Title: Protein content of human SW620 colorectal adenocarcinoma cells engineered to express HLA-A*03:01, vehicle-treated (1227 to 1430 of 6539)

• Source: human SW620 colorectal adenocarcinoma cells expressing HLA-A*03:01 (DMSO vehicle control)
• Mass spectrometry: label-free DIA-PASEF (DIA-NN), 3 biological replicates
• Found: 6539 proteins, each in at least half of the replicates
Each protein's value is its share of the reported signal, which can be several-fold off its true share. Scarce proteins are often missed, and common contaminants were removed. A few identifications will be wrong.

• NMT1 (Glycylpeptide N-tetradecanoyltransferase 1) [P30419] — 0.014%
• TSFM (Elongation factor Ts, mitochondrial) [P43897] — 0.014%
• MRPL11 (Large ribosomal subunit protein uL11m) [Q9Y3B7] — 0.014%
• PGLS (6-phosphogluconolactonase) [O95336] — 0.014%
• PLIN3 (Perilipin-3) [O60664] — 0.014%
• RANBP2 (E3 SUMO-protein ligase RanBP2) [P49792] — 0.014%
• HSD17B4 (Peroxisomal multifunctional enzyme type 2) [P51659] — 0.014%
• IARS2 (Isoleucine--tRNA ligase, mitochondrial) [Q9NSE4] — 0.014%
• COX5B (Cytochrome c oxidase subunit 5B, mitochondrial) [P10606] — 0.014%
• POLE (DNA polymerase epsilon catalytic subunit A) [Q07864] — 0.014%
• HK1 (Hexokinase-1) [P19367] — 0.014%
• TRMT6 (tRNA (adenine(58)-N(1))-methyltransferase non-catalytic subunit TRM6) [Q9UJA5] — 0.014%
• DRAP1 (Dr1-associated corepressor) [Q14919] — 0.014%
• DNAJC7 (DnaJ homolog subfamily C member 7) [Q99615] — 0.014%
• SLC25A10 (Mitochondrial dicarboxylate carrier) [Q9UBX3] — 0.014%
• PGRMC1 (Membrane-associated progesterone receptor component 1) [O00264] — 0.014%
• UBA6 (Ubiquitin-like modifier-activating enzyme 6) [A0AVT1] — 0.014%
• MAPK1 (Mitogen-activated protein kinase 1) [P28482] — 0.014%
• LETM1 (Mitochondrial proton/calcium exchanger protein) [O95202] — 0.014%
• PNPT1 (Polyribonucleotide nucleotidyltransferase 1, mitochondrial) [Q8TCS8] — 0.014%
• NOB1 (RNA-binding protein NOB1) [Q9ULX3] — 0.014%
• SMU1 (WD40 repeat-containing protein SMU1) [Q2TAY7] — 0.014%
• ACAA2 (3-ketoacyl-CoA thiolase, mitochondrial) [P42765] — 0.014%
• ABHD14B (Putative protein-lysine deacylase ABHD14B) [Q96IU4] — 0.014%
• GET3 (ATPase GET3) [O43681] — 0.014%
• MRM3 (rRNA methyltransferase 3, mitochondrial) [Q9HC36] — 0.014%
• OGDH (2-oxoglutarate dehydrogenase complex component E1) [Q02218] — 0.014%
• UQCRC2 (Cytochrome b-c1 complex subunit 2, mitochondrial) [P22695] — 0.014%
• RARS2 (Probable arginine--tRNA ligase, mitochondrial) [Q5T160] — 0.014%
• GRSF1 (G-rich sequence factor 1) [Q12849] — 0.014%
• ATP1B1 (Sodium/potassium-transporting ATPase subunit beta-1) [P05026] — 0.014%
• HDAC2 (Histone deacetylase 2) [Q92769] — 0.014%
• PHYHIPL (Phytanoyl-CoA hydroxylase-interacting protein-like) [Q96FC7] — 0.014%
• TRIP13 (Pachytene checkpoint protein 2 homolog) [Q15645] — 0.014%
• TFG (Protein TFG) [Q92734] — 0.014%
• CLUH (Clustered mitochondria protein homolog) [O75153] — 0.014%
• AGK (Acylglycerol kinase, mitochondrial) [Q53H12] — 0.014%
• PLS1 (Plastin-1) [Q14651] — 0.014%
• PIK3AP1 (Phosphoinositide 3-kinase adapter protein 1) [Q6ZUJ8] — 0.014%
• PTPN1 (Tyrosine-protein phosphatase non-receptor type 1) [P18031] — 0.014%
• NAMPT (Nicotinamide phosphoribosyltransferase) [P43490] — 0.014%
• MID1 (E3 ubiquitin-protein ligase Midline-1) [O15344] — 0.014%
• MAD1L1 (Mitotic spindle assembly checkpoint protein MAD1) [Q9Y6D9] — 0.014%
• GCSH (Glycine cleavage system H protein, mitochondrial) [P23434] — 0.014%
• SGPL1 (Sphingosine-1-phosphate lyase 1) [O95470] — 0.014%
• BLVRA (Biliverdin reductase A) [P53004] — 0.014%
• TIMM23/TIMM23B (Mitochondrial import inner membrane translocase subunit Tim23) [O14925] — 0.013%
• LARP1 (La-related protein 1) [Q6PKG0] — 0.013%
• ANXA1 (Annexin A1) [P04083] — 0.013%
• LAP3 (Cytosol aminopeptidase) [P28838] — 0.013%
• GEMIN5 (Gem-associated protein 5) [Q8TEQ6] — 0.013%
• PFKM (ATP-dependent 6-phosphofructokinase, muscle type) [P08237] — 0.013%
• NDUFS2 (NADH dehydrogenase [ubiquinone] iron-sulfur protein 2, mitochondrial) [O75306] — 0.013%
• AP2B1 (AP-2 complex subunit beta) [P63010] — 0.013%
• LSM3 (U6 snRNA-associated Sm-like protein LSm3) [P62310] — 0.013%
• DNPH1 (5-hydroxymethyl-dUMP N-hydrolase) [O43598] — 0.013%
• PRPSAP2 (Phosphoribosyl pyrophosphate synthase-associated protein 2) [O60256] — 0.013%
• EHD4 (EH domain-containing protein 4) [Q9H223] — 0.013%
• MIA3 (Transport and Golgi organization protein 1 homolog) [Q5JRA6] — 0.013%
• TWF1 (Twinfilin-1) [Q12792] — 0.013%
• NIPSNAP1 (Protein NipSnap homolog 1) [Q9BPW8] — 0.013%
• MRPS12 (Small ribosomal subunit protein uS12m) [O15235] — 0.013%
• ZMPSTE24 (CAAX prenyl protease 1 homolog) [O75844] — 0.013%
• SMNDC1 (Survival of motor neuron-related-splicing factor 30) [O75940] — 0.013%
• CELF1 (CUGBP Elav-like family member 1) [Q92879] — 0.013%
• SCAF8 (SR-related and CTD-associated factor 8) [Q9UPN6] — 0.013%
• NIT1 (Deaminated glutathione amidase) [Q86X76] — 0.013%
• PNN (Pinin) [Q9H307] — 0.013%
• SLC16A1 (Monocarboxylate transporter 1) [P53985] — 0.013%
• AIMP1 (Aminoacyl tRNA synthase complex-interacting multifunctional protein 1) [Q12904] — 0.013%
• CBX1 (Chromobox protein homolog 1) [P83916] — 0.013%
• IST1 (IST1 homolog) [P53990] — 0.013%
• UBQLN4 (Ubiquilin-4) [Q9NRR5] — 0.013%
• MSH2 (DNA mismatch repair protein Msh2) [P43246] — 0.013%
• PBDC1 (Protein PBDC1) [Q9BVG4] — 0.013%
• AKR1A1 (Aldo-keto reductase family 1 member A1) [P14550] — 0.013%
• TXNL1 (Thioredoxin-like protein 1) [O43396] — 0.013%
• PMPCA (Mitochondrial-processing peptidase subunit alpha) [Q10713] — 0.013%
• ENOPH1 (Enolase-phosphatase E1) [Q9UHY7] — 0.013%
• MRPS34 (Small ribosomal subunit protein mS34) [P82930] — 0.013%
• LRP6 (Low-density lipoprotein receptor-related protein 6) [O75581] — 0.013%
• RBX1 (E3 ubiquitin-protein ligase RBX1) [P62877] — 0.013%
• NEDD8 (Ubiquitin-like protein NEDD8) [Q15843] — 0.013%
• ACTR1A (Alpha-centractin) [P61163] — 0.013%
• MYADM (Myeloid-associated differentiation marker) [Q96S97] — 0.013%
• VPS29 (Vacuolar protein sorting-associated protein 29) [Q9UBQ0] — 0.013%
• SAP18 (Histone deacetylase complex subunit SAP18) [O00422] — 0.013%
• LSM8 (U6 snRNA-associated Sm-like protein LSm8) [O95777] — 0.013%
• UQCRC1 (Cytochrome b-c1 complex subunit 1, mitochondrial) [P31930] — 0.013%
• UNC13B (Protein unc-13 homolog B) [O14795] — 0.013%
• ALDH9A1 (4-trimethylaminobutyraldehyde dehydrogenase) [P49189] — 0.013%
• POLA1 (DNA polymerase alpha catalytic subunit) [P09884] — 0.013%
• GLS (Glutaminase kidney isoform, mitochondrial) [O94925] — 0.013%
• ELOC (Elongin-C) [Q15369] — 0.013%
• LRRC47 (Leucine-rich repeat-containing protein 47) [Q8N1G4] — 0.013%
• TP53 (Cellular tumor antigen p53) [P04637] — 0.013%
• ATAD3A (ATPase family AAA domain-containing protein 3A) [Q9NVI7] — 0.013%
• SLC12A2 (Solute carrier family 12 member 2) [P55011] — 0.013%
• LSM7 (U6 snRNA-associated Sm-like protein LSm7) [Q9UK45] — 0.013%
• PYM1 (Partner of Y14 and mago) [Q9BRP8] — 0.013%
• DBNL (Drebrin-like protein) [Q9UJU6] — 0.013%
• LSM12 (Protein LSM12) [Q3MHD2] — 0.013%
• DRG1 (Developmentally-regulated GTP-binding protein 1) [Q9Y295] — 0.013%
• CBR1 (Carbonyl reductase [NADPH] 1) [P16152] — 0.013%
• MPST (3-mercaptopyruvate sulfurtransferase) [P25325] — 0.013%
• NDUFS7 (NADH dehydrogenase [ubiquinone] iron-sulfur protein 7, mitochondrial) [O75251] — 0.013%
• RRBP1 (Ribosome-binding protein 1) [Q9P2E9] — 0.013%
• RPA2 (Replication protein A 32 kDa subunit) [P15927] — 0.013%
• CPPED1 (Serine/threonine-protein phosphatase CPPED1) [Q9BRF8] — 0.013%
• NDUFAF2 (NADH dehydrogenase [ubiquinone] 1 alpha subcomplex assembly factor 2) [Q8N183] — 0.013%
• GTF2F1 (General transcription factor IIF subunit 1) [P35269] — 0.013%
• NDUFS1 (NADH-ubiquinone oxidoreductase 75 kDa subunit, mitochondrial) [P28331] — 0.013%
• CSNK1A1 (Casein kinase I isoform alpha) [P48729] — 0.013%
• TM9SF2 (Transmembrane 9 superfamily member 2) [Q99805] — 0.013%
• XAB2 (Pre-mRNA-splicing factor SYF1) [Q9HCS7] — 0.013%
• PRKACA (cAMP-dependent protein kinase catalytic subunit alpha) [P17612] — 0.013%
• RBM12 (RNA-binding protein 12) [Q9NTZ6] — 0.013%
• ATP6V1A (V-type proton ATPase catalytic subunit A) [P38606] — 0.013%
• WBP11 (WW domain-binding protein 11) [Q9Y2W2] — 0.013%
• DENR (Density-regulated protein) [O43583] — 0.013%
• RBM25 (RNA-binding protein 25) [P49756] — 0.013%
• LUC7L3 (Luc7-like protein 3) [O95232] — 0.013%
• ITGB1 (Integrin beta-1) [P05556] — 0.013%
• EXOSC3 (Exosome complex component RRP40) [Q9NQT5] — 0.013%
• RFC4 (Replication factor C subunit 4) [P35249] — 0.013%
• ANKFY1 (Rabankyrin-5) [Q9P2R3] — 0.013%
• GPS1 (COP9 signalosome complex subunit 1) [Q13098] — 0.013%
• MAP4 (Microtubule-associated protein 4) [P27816] — 0.013%
• PSMD5 (26S proteasome non-ATPase regulatory subunit 5) [Q16401] — 0.013%
• DAD1 (Dolichyl-diphosphooligosaccharide--protein glycosyltransferase subunit DAD1) [P61803] — 0.013%
• PPP2R2A (Serine/threonine-protein phosphatase 2A 55 kDa regulatory subunit B alpha isoform) [P63151] — 0.013%
• NAA50 (N-alpha-acetyltransferase 50) [Q9GZZ1] — 0.013%
• DIS3 (Exosome complex exonuclease RRP44) [Q9Y2L1] — 0.013%
• ATP6V1B2 (V-type proton ATPase subunit B, brain isoform) [P21281] — 0.013%
• ATXN2L (Ataxin-2-like protein) [Q8WWM7] — 0.013%
• EED (Polycomb protein EED) [O75530] — 0.013%
• NELFCD (Negative elongation factor C/D) [Q8IXH7] — 0.013%
• ATP5MF (ATP synthase F(0) complex subunit f, mitochondrial) [P56134] — 0.013%
• PITPNB (Phosphatidylinositol transfer protein beta isoform) [P48739] — 0.013%
• AP2A1 (AP-2 complex subunit alpha-1) [O95782] — 0.013%
• CLNS1A (Methylosome subunit pICln) [P54105] — 0.013%
• AP1S2 (AP-1 complex subunit sigma-2) [P56377] — 0.013%
• EXOSC4 (Exosome complex component RRP41) [Q9NPD3] — 0.013%
• NDUFA2 (NADH dehydrogenase [ubiquinone] 1 alpha subcomplex subunit 2) [O43678] — 0.013%
• PEPD (Xaa-Pro dipeptidase) [P12955] — 0.012%
• MGA (MAX gene-associated protein) [Q8IWI9] — 0.012%
• AGO1 (Protein argonaute-1) [Q9UL18] — 0.012%
• NPM3 (Nucleoplasmin-3) [O75607] — 0.012%
• OXSR1 (Serine/threonine-protein kinase OSR1) [O95747] — 0.012%
• MAGT1 (Dolichyl-diphosphooligosaccharide--protein glycosyltransferase subunit MAGT1) [Q9H0U3] — 0.012%
• ENAH (Protein enabled homolog) [Q8N8S7] — 0.012%
• BIN1 (Myc box-dependent-interacting protein 1) [O00499] — 0.012%
• SMC2 (Structural maintenance of chromosomes protein 2) [O95347] — 0.012%
• PIN1 (Peptidyl-prolyl cis-trans isomerase NIMA-interacting 1) [Q13526] — 0.012%
• INPP5F (Phosphatidylinositide phosphatase SAC2) [Q9Y2H2] — 0.012%
• MMUT (Methylmalonyl-CoA mutase, mitochondrial) [P22033] — 0.012%
• FAM162A (Protein FAM162A) [Q96A26] — 0.012%
• CKAP5 (Cytoskeleton-associated protein 5) [Q14008] — 0.012%
• RUNX3 (Runt-related transcription factor 3) [Q13761] — 0.012%
• ATXN10 (Ataxin-10) [Q9UBB4] — 0.012%
• HMGN5 (High mobility group nucleosome-binding domain-containing protein 5) [P82970] — 0.012%
• GNPDA1 (Glucosamine-6-phosphate deaminase 1) [P46926] — 0.012%
• CAST (Calpastatin) [P20810] — 0.012%
• TXNRD1 (Thioredoxin reductase 1, cytoplasmic) [Q16881] — 0.012%
• RCN2 (Reticulocalbin-2) [Q14257] — 0.012%
• CCDC9 (Coiled-coil domain-containing protein 9) [Q9Y3X0] — 0.012%
• CNP (2',3'-cyclic-nucleotide 3'-phosphodiesterase) [P09543] — 0.012%
• AASDHPPT (L-aminoadipate-semialdehyde dehydrogenase-phosphopantetheinyl transferase) [Q9NRN7] — 0.012%
• CYB5R1 (NADH-cytochrome b5 reductase 1) [Q9UHQ9] — 0.012%
• HEBP2 (Heme-binding protein 2) [Q9Y5Z4] — 0.012%
• AKR1B1 (Aldo-keto reductase family 1 member B1) [P15121] — 0.012%
• S100A6 (Protein S100-A6) [P06703] — 0.012%
• S100A13 (Protein S100-A13) [Q99584] — 0.012%
• INF2 (Inverted formin-2) [Q27J81] — 0.012%
• SNX12 (Sorting nexin-12) [Q9UMY4] — 0.012%
• NES (Nestin) [P48681] — 0.012%
• KRR1 (KRR1 small subunit processome component homolog) [Q13601] — 0.012%
• HSD17B11 (Estradiol 17-beta-dehydrogenase 11) [Q8NBQ5] — 0.012%
• NXN (Nucleoredoxin) [Q6DKJ4] — 0.012%
• PDCD5 (Programmed cell death protein 5) [O14737] — 0.012%
• CFAP20 (Cilia- and flagella-associated protein 20) [Q9Y6A4] — 0.012%
• REEP5 (Receptor expression-enhancing protein 5) [Q00765] — 0.012%
• POLR2E (DNA-directed RNA polymerases I, II, and III subunit RPABC1) [P19388] — 0.012%
• CUL4A (Cullin-4A) [Q13619] — 0.012%
• LSM6 (U6 snRNA-associated Sm-like protein LSm6) [P62312] — 0.012%
• DRG2 (Developmentally-regulated GTP-binding protein 2) [P55039] — 0.012%
• COPE (Coatomer subunit epsilon) [O14579] — 0.012%
• G3BP2 (Ras GTPase-activating protein-binding protein 2) [Q9UN86] — 0.012%
• DPM1 (Dolichol-phosphate mannosyltransferase subunit 1) [O60762] — 0.012%
• EIF2B1 (Translation initiation factor eIF2B subunit alpha) [Q14232] — 0.012%
• ELOVL5 (Very long chain fatty acid elongase 5) [Q9NYP7] — 0.012%
• TBCB (Tubulin-folding cofactor B) [Q99426] — 0.012%
• CIAPIN1 (Anamorsin) [Q6FI81] — 0.012%
• ADSS2 (Adenylosuccinate synthetase isozyme 2) [P30520] — 0.012%
• CYRIB (CYFIP-related Rac1 interactor B) [Q9NUQ9] — 0.012%
• OSBP (Oxysterol-binding protein 1) [P22059] — 0.012%
• TXN2 (Thioredoxin, mitochondrial) [Q99757] — 0.012%
• WDR33 (pre-mRNA 3' end processing protein WDR33) [Q9C0J8] — 0.012%
• NAA15 (N-alpha-acetyltransferase 15, NatA auxiliary subunit) [Q9BXJ9] — 0.012%
• ADRM1 (Proteasomal ubiquitin receptor ADRM1) [Q16186] — 0.012%
• TOMM70 (Mitochondrial import receptor subunit TOM70) [O94826] — 0.012%
• RAB21 (Ras-related protein Rab-21) [Q9UL25] — 0.012%
• DCPS (m7GpppX diphosphatase) [Q96C86] — 0.012%
• ECHDC1 (Ethylmalonyl-CoA decarboxylase) [Q9NTX5] — 0.012%